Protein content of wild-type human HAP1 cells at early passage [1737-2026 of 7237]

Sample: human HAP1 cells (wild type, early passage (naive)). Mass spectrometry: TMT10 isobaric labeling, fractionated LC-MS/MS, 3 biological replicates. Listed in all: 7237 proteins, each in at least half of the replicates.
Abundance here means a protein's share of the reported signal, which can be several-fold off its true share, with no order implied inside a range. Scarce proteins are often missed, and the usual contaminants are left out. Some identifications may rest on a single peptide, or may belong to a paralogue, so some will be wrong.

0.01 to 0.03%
- L-aminoadipate-semialdehyde dehydrogenase-phosphopantetheinyl transferase (AASDHPPT) [Q9NRN7]
- ATP-binding cassette sub-family B member 10, mitochondrial (ABCB10) [Q9NRK6]
- ATP-binding cassette sub-family B member 7, mitochondrial (ABCB7) [A0A087WW65]
- Activator of basal transcription 1 (ABT1) [Q9ULW3]
- Long-chain-fatty-acid--CoA ligase 1 (ACSL1) [E7EPM6]
- Acetyl-coenzyme A synthetase, cytoplasmic (ACSS2) [Q9NR19]
- AF4/FMR2 family member 4 (AFF4) [Q9UHB7]
- Aldehyde dehydrogenase X, mitochondrial (ALDH1B1) [A0A0U1RQK9]
- Alkaline phosphatase, tissue-nonspecific isozyme (ALPL) [P05186]
- tRNA endonuclease ANKZF1 (ANKZF1) [Q9H8Y5]
- Brefeldin A-inhibited guanine nucleotide-exchange protein 1 (ARFGEF1) [Q9Y6D6]
- Arfaptin-1 (ARFIP1) [P53367]
- Arginine and glutamate-rich protein 1 (ARGLU1) [Q9NWB6]
- Rho GTPase-activating protein 35 (ARHGAP35) [Q9NRY4]
- Rho GTPase-activating protein 5 (ARHGAP5) [A0A0A0MSK6]
- E3 ubiquitin-protein ligase ARIH1 (ARIH1) [Q9Y4X5]
- Armadillo repeat-containing protein 6 (ARMC6) [B4E1N1]
- Damage-control phosphatase ARMT1 (ARMT1) [Q9H993]
- Actin-related protein 2/3 complex subunit 5 (ARPC5) [O15511]
- ATPase family AAA domain-containing protein 3A (ATAD3A) [Q9NVI7]
- Sodium/potassium-transporting ATPase subunit beta-3 (ATP1B3) [P54709]
- Plasma membrane calcium-transporting ATPase 1 (ATP2B1) [P20020]
- V-type proton ATPase subunit D (ATP6V1D) [Q9Y5K8]
- V-type proton ATPase subunit H (ATP6V1H) [Q9UI12]
- Serine/threonine-protein kinase ATR (ATR) [Q13535]
- BAG family molecular chaperone regulator 2 (BAG2) [O95816]
- BRCA2 and CDKN1A-interacting protein (BCCIP) [Q9P287]
- Vesicle transport protein SEC20 (BNIP1) [Q12981]
- Bromodomain-containing protein 4 (BRD4) [O60885]
- Calcium-binding protein 39 (CAB39) [Q9Y376]
- F-actin-uncapping protein LRRC16A (CARMIL1) [Q5VZK9]
- Chromobox protein homolog 8 (CBX8) [Q9HC52]
- Protein Daple (CCDC88C) [Q9P219]
- Vacuolar fusion protein CCZ1 homolog B (CCZ1B) [P86790]
- CD63 antigen (CD63) [F8VV56]
- Borealin (CDCA8) [Q53HL2]
- Cyclin-dependent kinase 2 (CDK2) [G3V5T9]
- CUG triplet repeat, RNA binding protein 1, isoform CRA_c (CELF1) [G5EA30]
- Cell surface hyaluronidase CEMIP2 (CEMIP2) [Q9UHN6]
- Centromere protein V (CENPV) [Q7Z7K6]
- Centrin-2 (CETN2) [P41208]
- Anamorsin (CIAPIN1) [Q6FI81]
- CDGSH iron-sulfur domain-containing protein 2 (CISD2) [Q8N5K1]
- Creatine kinase U-type, mitochondrial (CKMT1A) [P12532]
- Chloride channel CLIC-like protein 1 (CLCC1) [Q96S66]
- CCR4-NOT transcription complex subunit 2 (CNOT2) [Q9NZN8]
- CCR4-NOT transcription complex subunit 3 (CNOT3) [O75175]
- Conserved oligomeric Golgi complex subunit 4 (COG4) [A0A0A0MS45]
- Coatomer protein complex, subunit epsilon, isoform CRA_g (COPE) [M0QXB4]
- Coatomer subunit gamma-2 (COPG2) [Q9UBF2]
- Coronin-1C (CORO1C) [Q9ULV4]
- Cleavage and polyadenylation specificity factor subunit 7 (CPSF7) [Q8N684]
- Quinone oxidoreductase (CRYZ) [Q08257]
- Transcriptional repressor CTCF (CTCF) [P49711]
- Cystathionine gamma-lyase (CTH) [P32929]
- Beta-catenin-like protein 1 (CTNNBL1) [A0A087WUB9]
- Spliceosome-associated protein CWC15 homolog (CWC15) [Q9P013]
- Pre-mRNA-splicing factor CWC22 homolog (CWC22) [Q9HCG8]
- CWF19-like protein 1 (CWF19L1) [Q69YN2]
- NADH-cytochrome b5 reductase 3 (CYB5R3) [P00387]
- DDB1- and CUL4-associated factor 7 (DCAF7) [P61962]
- N(G),N(G)-dimethylarginine dimethylaminohydrolase 1 (DDAH1) [O94760]
- Probable ATP-dependent RNA helicase DDX31 (DDX31) [F8WAJ0]
- Protein diaphanous homolog 3 (DIAPH3) [Q9NSV4]
- Endoribonuclease Dicer (DICER1) [Q9UPY3]
- Dynamin-2 (DNM2) [P50570]
- Dihydropyrimidinase-related protein 4 (DPYSL4) [O14531]
- Desmoglein-2 (DSG2) [Q14126]
- Delta(3,5)-Delta(2,4)-dienoyl-CoA isomerase, mitochondrial (ECH1) [Q13011]
- Enoyl-CoA delta isomerase 2, mitochondrial (ECI2) [A0A0C4DGA2]
- Eukaryotic elongation factor 2 kinase (EEF2K) [O00418]
- Selenocysteine-specific elongation factor (EEFSEC) [P57772]
- Histone-lysine N-methyltransferase EHMT1 (EHMT1) [Q9H9B1]
- Translation initiation factor eIF-2B subunit epsilon (EIF2B5) [E9PC74]
- Eukaryotic translation initiation factor 3 subunit F (EIF3F) [O00303]
- Eukaryotic translation initiation factor 4E (EIF4E) [P06730]
- Gamma-enolase (ENO2) [P09104]
- Endoplasmic reticulum aminopeptidase 1 (ERAP1) [Q9NZ08]
- Exocyst complex component 4 (EXOC4) [Q96A65]
- Exocyst complex component 8 (EXOC8) [Q8IYI6]
- FAS-associated factor 1 (FAF1) [Q9UNN5]
- Protein FAM3C (FAM3C) [Q92520]
- Peptidyl-prolyl cis-trans isomerase FKBP8 (FKBP8) [Q14318]
- Fragile X messenger ribonucleoprotein 1 (FMR1) [Q06787]
- 40S small subunit processome assembly factor 1 (FSAF1) [Q8NDD1]
- Glucosylceramidase (GBA) [A0A0G2JLB3]
- Glutaryl-CoA dehydrogenase, mitochondrial (GCDH) [Q92947]
- PDZ domain-containing protein GIPC1 (GIPC1) [O14908]
- ARF GTPase-activating protein GIT1 (GIT1) [Q9Y2X7]
- Golgin subfamily A member 2 (GOLGA2) [Q08379]
- Golgin subfamily A member 5 (GOLGA5) [Q8TBA6]
- Golgi SNAP receptor complex member 1 (GOSR1) [E9PCW1]
- Glycerophosphocholine phosphodiesterase GPCPD1 (GPCPD1) [Q9NPB8]
- Glyoxylate reductase/hydroxypyruvate reductase (GRHPR) [Q9UBQ7]
- General transcription factor IIF subunit 1 (GTF2F1) [P35269]
- General transcription factor 3C polypeptide 2 (GTF3C2) [Q8WUA4]
- General transcription factor 3C polypeptide 3 (GTF3C3) [Q9Y5Q9]
- GTP-binding protein 1 (GTPBP1) [O00178]
- Histone H1.4 (H1-4) [P10412]
- Histone H2B type 3-B (H2BC26) [Q8N257]
- Probable helicase with zinc finger domain (HELZ) [J3QS41]
- Beta-hexosaminidase (HEXA) [H3BP20]
- Signal peptide peptidase (HM13) [Q8TCT9]
- Porphobilinogen deaminase (HMBS) [F5H345]
- High mobility group nucleosome-binding domain-containing protein 5 (HMGN5) [P82970]
- Heterogeneous nuclear ribonucleoprotein L-like (HNRNPLL) [B7WPG3]
- Estradiol 17-beta-dehydrogenase 11 (HSD17B11) [D6RCD0]
- Huntingtin (HTT) [P42858]
- Inhibitor of nuclear factor kappa-B kinase-interacting protein (IKBIP) [Q70UQ0]
- Integrin-linked protein kinase (ILK) [A0A0A0MTH3]
- Inosine-5'-monophosphate dehydrogenase 1 (IMPDH1) [P20839]
- Integrator complex subunit 13 (INTS13) [Q9NVM9]
- Integrator complex subunit 4 (INTS4) [Q96HW7]
- Importin-8 (IPO8) [O15397]
- Ras GTPase-activating-like protein IQGAP3 (IQGAP3) [Q86VI3]
- Isochorismatase domain-containing protein 1 (ISOC1) [Q96CN7]
- IST1 homolog (IST1) [P53990]
- Pre-mRNA-splicing factor ISY1 homolog (ISY1) [Q9ULR0]
- E3 ubiquitin-protein ligase Itchy homolog (ITCH) [Q96J02]
- Inositol 1,4,5-trisphosphate-gated calcium channel ITPR2 (ITPR2) [Q14571]
- Intersectin-2 (ITSN2) [A0A087WVF7]
- Isovaleryl-CoA dehydrogenase, mitochondrial (IVD) [A0A0A0MT83]
- Jupiter microtubule associated homolog 2 (JPT2) [Q9H910]
- Junction plakoglobin (JUP) [P14923]
- Uncharacterized protein KIAA1671 (KIAA1671) [Q9BY89]
- Kinesin-like protein KIF14 (KIF14) [Q15058]
- Small kinetochore-associated protein (KNSTRN) [Q9Y448]
- Protein KRI1 homolog (KRI1) [Q8N9T8]
- Laminin subunit gamma-1 (LAMC1) [P11047]
- LIM and SH3 domain protein 1 (LASP1) [Q14847]
- Lysophosphatidylcholine acyltransferase 1 (LPCAT1) [Q8NF37]
- Prolow-density lipoprotein receptor-related protein 1 (LRP1) [Q07954]
- Leucine-rich repeat-containing protein 41 (LRRC41) [A0A0B4J2G4]
- U6 snRNA-associated Sm-like protein LSm6 (LSM6) [P62312]
- Protein LTV1 homolog (LTV1) [Q96GA3]
- Lysosomal alpha-mannosidase (MAN2B1) [O00754]
- Germinal-center associated nuclear protein (MCM3AP) [O60318]
- Mediator of RNA polymerase II transcription subunit 12 (MED12) [Q93074]
- N(6)-adenosine-methyltransferase catalytic subunit METTL3 (METTL3) [Q86U44]
- DNA mismatch repair protein Mlh1 (MLH1) [P40692]
- Protein MON2 homolog (MON2) [Q7Z3U7]
- Large ribosomal subunit protein uL11m (MRPL11) [Q9Y3B7]
- 39S ribosomal protein L3, mitochondrial (MRPL3) [E7ETU7]
- Small ribosomal subunit protein mS26 (MRPS26) [Q9BYN8]
- Small ribosomal subunit protein mS31 (MRPS31) [Q92665]
- DNA mismatch repair protein Msh3 (MSH3) [P20585]
- Myeloid-derived growth factor (MYDGF) [Q969H8]
- Unconventional myosin-X (MYO10) [A0A0A0MQX1]
- Unconventional myosin-Ie (MYO1E) [Q12965]
- Unconventional myosin-IXb (MYO9B) [M0R0P8]
- N-alpha-acetyltransferase 50 (NAA50) [E7EQ69]
- Nucleosome assembly protein 1-like 1 (NAP1L1) [F5H4R6]
- Nucleosome assembly protein 1-like 4 (NAP1L4) [Q99733]
- Nicotinate phosphoribosyltransferase (NAPRT) [Q6XQN6]
- Nuclear receptor coactivator 5 (NCOA5) [Q9HCD5]
- Nuclear receptor corepressor 2 (NCOR2) [C9J0Q5]
- NADH dehydrogenase [ubiquinone] 1 alpha subcomplex assembly factor 4 (NDUFAF4) [Q9P032]
- NADH dehydrogenase [ubiquinone] 1 beta subcomplex subunit 5, mitochondrial (NDUFB5) [H0Y886]
- NADH dehydrogenase [ubiquinone] 1 subunit C2 (NDUFC2) [O95298]
- NADH dehydrogenase [ubiquinone] iron-sulfur protein 2, mitochondrial (NDUFS2) [O75306]
- NADH dehydrogenase (Ubiquinone) flavoprotein 1, 51kDa, isoform CRA_c (NDUFV1) [G3V0I5]
- Negative elongation factor A (NELFA) [A0A0C4DFX9]
- Negative elongation factor B (NELFB) [Q8WX92]
- NHL repeat-containing protein 2 (NHLRC2) [Q8NBF2]
- NIF3-like protein 1 (NIF3L1) [Q9GZT8]
- MKI67 FHA domain-interacting nucleolar phosphoprotein (NIFK) [Q9BYG3]
- Notchless protein homolog 1 (NLE1) [Q9NVX2]
- Glycylpeptide N-tetradecanoyltransferase 1 (NMT1) [P30419]
- Nucleolar protein 10 (NOL10) [Q9BSC4]
- Nucleolar MIF4G domain-containing protein 1 (NOM1) [Q5C9Z4]
- Epididymal secretory protein E1 (NPC2) [E7EMS2]
- Nuclear speckle splicing regulatory protein 1 (NSRP1) [Q9H0G5]
- Nuclear ubiquitous casein and cyclin-dependent kinase substrate 1 (NUCKS1) [Q9H1E3]
- Nuclear pore complex protein Nup85 (NUP85) [Q9BW27]
- Nuclear valosin-containing protein-like (NVL) [O15381]
- Mitochondrial inner membrane protein OXA1L (OXA1L) [J3KNA0]
- Palladin (PALLD) [Q8WX93]
- Protein pelota homolog (PELO) [Q9BRX2]
- Proline-, glutamic acid- and leucine-rich protein 1 (PELP1) [Q8IZL8]
- Xaa-Pro dipeptidase (PEPD) [P12955]
- Phosphorylated adapter RNA export protein (PHAX) [Q9H814]
- Phosphoinositide 3-kinase regulatory subunit 4 (PIK3R4) [Q99570]
- Peptidyl-prolyl cis-trans isomerase NIMA-interacting 1 (PIN1) [Q13526]
- Plastin-1 (PLS1) [Q14651]
- Protein O-glucosyltransferase 2 (POGLUT2) [Q6UW63]
- DNA polymerase subunit gamma-1 (POLG) [P54098]
- DNA-directed RNA polymerase, mitochondrial (POLRMT) [O00411]
- Peptidyl-prolyl cis-trans isomerase H (PPIH) [O43447]
- Protein phosphatase 1B (PPM1B) [O75688]
- Serine/threonine-protein phosphatase 2A activator (PPP2R4) [A6PVN5]
- Serine/threonine-protein phosphatase 6 catalytic subunit (PPP6C) [O00743]
- Thioredoxin-dependent peroxide reductase, mitochondrial (PRDX3) [P30048]
- Interferon-inducible double-stranded RNA-dependent protein kinase activator A (PRKRA) [O75569]
- Protein PRRC1 (PRRC1) [Q96M27]
- Proteasome subunit beta type-1 (PSMB1) [P20618]
- Proteasome subunit beta type-4 (PSMB4) [P28070]
- 26S proteasome non-ATPase regulatory subunit 4 (PSMD4) [P55036]
- Tyrosine-protein phosphatase non-receptor type 2 (PTPN2) [P17706]
- Receptor-type tyrosine-protein phosphatase F (PTPRF) [P10586]
- Periodic tryptophan protein 1 homolog (PWP1) [Q13610]
- Ras-related protein Rab-10 (RAB10) [P61026]
- Ras-related protein Rab-14 (RAB14) [P61106]
- Ras-related protein Rab-18 (RAB18) [Q9NP72]
- Rab GTPase-activating protein 1 (RABGAP1) [Q9Y3P9]
- Rac GTPase-activating protein 1 (RACGAP1) [Q9H0H5]
- Double-strand-break repair protein rad21 homolog (RAD21) [O60216]
- Ran-binding protein 9 (RANBP9) [Q96S59]
- RB1-inducible coiled-coil protein 1 (RB1CC1) [Q8TDY2]
- Retinoblastoma-binding protein 5 (RBBP5) [Q15291]
- All-trans-retinol 13,14-reductase (RETSAT) [Q6NUM9]
- mRNA cap guanine-N(7) methyltransferase (RNMT) [O43148]
- RNA-binding protein with serine-rich domain 1 (RNPS1) [H3BMM9]
- Protein XRP2 (RP2) [O75695]
- Replication protein A 32 kDa subunit (RPA2) [P15927]
- RNA polymerase II-associated protein 1 (RPAP1) [Q9BWH6]
- 60S ribosomal protein L22-like 1 (RPL22L1) [C9JYQ9]
- Ubiquitin-ribosomal protein eS31 fusion protein (RPS27A) [P62979]
- Lysine-specific demethylase RSBN1L (RSBN1L) [Q6PCB5]
- Protein S100-A10 (S100A10) [P60903]
- Protein S100-A13 (S100A13) [Q99584]
- Sorting and assembly machinery component 50 homolog (SAMM50) [Q9Y512]
- Sex comb on midleg-like protein 2 (SCML2) [Q9UQR0]
- Protein SCO1 homolog, mitochondrial (SCO1) [J3QL56]
- SCY1-like protein 2 (SCYL2) [A0A0U1RQQ9]
- 45 kDa calcium-binding protein (SDF4) [Q9BRK5]
- Sentrin-specific protease 3 (SENP3) [Q9H4L4]
- Actin-histidine N-methyltransferase (SETD3) [Q86TU7]
- Splicing factor, suppressor of white-apricot homolog (SFSWAP) [Q12872]
- Serine hydroxymethyltransferase, cytosolic (SHMT1) [P34896]
- Histone RNA hairpin-binding protein (SLBP) [F8W8D3]
- Tricarboxylate transport protein, mitochondrial (SLC25A1) [P53007]
- Mitochondrial adenyl nucleotide antiporter SLC25A24 (SLC25A24) [Q6NUK1]
- ADP/ATP translocase 3 (SLC25A6) [P12236]
- SRA stem-loop-interacting RNA-binding protein, mitochondrial (SLIRP) [Q9GZT3]
- Survival of motor neuron-related-splicing factor 30 (SMNDC1) [O75940]
- Sphingomyelin phosphodiesterase 4 (SMPD4) [H7BXF4]
- Synaptosomal-associated protein 23 (SNAP23) [O00161]
- Synaptosomal-associated protein 29 (SNAP29) [O95721]
- Putative small nuclear ribonucleoprotein G-like protein 15 (SNRPGP15) [A8MWD9]
- NHP2-like protein 1 (SNU13) [P55769]
- Spermidine synthase (SRM) [P19623]
- STING ER exit protein (STEEP1) [Q9H5V9]
- Stathmin (STMN1) [P16949]
- Striatin (STRN) [O43815]
- Striatin-3 (STRN3) [H0YJT2]
- Syntaxin-binding protein 1 (STXBP1) [P61764]
- Succinate--CoA ligase [ADP/GDP-forming] subunit alpha, mitochondrial (SUCLG1) [P53597]
- Small ubiquitin-related modifier 1 (SUMO1) [B8ZZN6]
- Protein TASOR (TASOR) [Q9UK61]
- TBC1 domain family member 15 (TBC1D15) [Q8TC07]
- Tubulin-specific chaperone A (TBCA) [O75347]
- Transducin beta-like protein 2 (TBL2) [E9PF19]
- Transducin beta-like protein 3 (TBL3) [Q12788]
- Transcription factor 20 (TCF20) [Q9UGU0]
- Protein TFG (TFG) [Q92734]
- Thymocyte nuclear protein 1 (THYN1) [Q9P016]
- Mitochondrial import inner membrane translocase subunit TIM50 (TIMM50) [Q3ZCQ8]
- Complex I assembly factor TIMMDC1, mitochondrial (TIMMDC1) [Q9NPL8]
- Voltage-gated monoatomic cation channel TMEM109 (TMEM109) [Q9BVC6]
- Transmembrane protein 214 (TMEM214) [Q6NUQ4]
- Tropomodulin-3 (TMOD3) [Q9NYL9]
- Protein O-mannosyl-transferase TMTC3 (TMTC3) [Q6ZXV5]
- Transportin-1 (TNPO1) [Q92973]
- Cellular tumor antigen p53 (TP53) [P04637]
- E3 ubiquitin-protein ligase TRIM9 (TRIM9) [Q9C026]
- Activating signal cointegrator 1 (TRIP4) [Q15650]
- tRNA (adenine(58)-N(1))-methyltransferase non-catalytic subunit TRM6 (TRMT6) [Q9UJA5]
- CCA tRNA nucleotidyltransferase 1, mitochondrial (TRNT1) [Q96Q11]
- Translin-associated protein X (TSNAX) [Q99598]
- Tubulin--tyrosine ligase-like protein 12 (TTLL12) [Q14166]
- Tubulin beta-3 chain (TUBB3) [G3V542]
- Tubulin gamma-1 chain (TUBG1) [P23258]
- Thioredoxin domain-containing protein 9 (TXNDC9) [O14530]
- Thioredoxin-like protein 1 (TXNL1) [O43396]
- Ubiquitin-associated protein 2 (UBAP2) [Q5T6F2]
- Ubiquitin-conjugating enzyme E2 N (UBE2N) [P61088]
- Ubiquitin carboxyl-terminal hydrolase isozyme L5 (UCHL5) [Q9Y5K5]
- Ubiquitin recognition factor in ER-associated degradation protein 1 (UFD1) [Q92890]
- Ubiquitin carboxyl-terminal hydrolase 13 (USP13) [Q92995]
- Vesicle-associated membrane protein-associated protein B/C (VAPB) [O95292]
- Non-selective voltage-gated ion channel VDAC3 (VDAC3) [Q9Y277]
- Protein virilizer homolog (VIRMA) [Q69YN4]
- Vacuolar protein sorting-associated protein 33B (VPS33B) [Q9H267]
- Syndetin (VPS50) [Q96JG6]
- WASH complex subunit 5 (WASHC5) [Q12768]
- WD repeat-containing protein 70 (WDR70) [Q9NW82]
- Exportin-4 (XPO4) [F2Z2X4]
- Zinc finger MYM-type protein 4 (ZMYM4) [Q5VZL5]
- Cytoplasmic 60S subunit biogenesis factor ZNF622 (ZNF622) [Q969S3]
- Zinc finger ZZ-type and EF-hand domain-containing protein 1 (ZZEF1) [O43149]